RCJMB04_4l9 (M20_dimer domain-containing protein) in Gallus gallus

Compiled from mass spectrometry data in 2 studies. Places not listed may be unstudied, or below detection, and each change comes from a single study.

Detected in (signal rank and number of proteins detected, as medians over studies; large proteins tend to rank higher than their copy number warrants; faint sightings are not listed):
* chondrogenic micromass culture  rank 660 of 5900 (1 study)
* embryonic fibroblasts  rank 720 of 2300 (1 study)

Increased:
* day 15 vs day 1 of chondrogenic culture, in chondrogenic micromass cultures from chicken embryonic limb bud chondroprogenitor cells: 1.7× (n=3)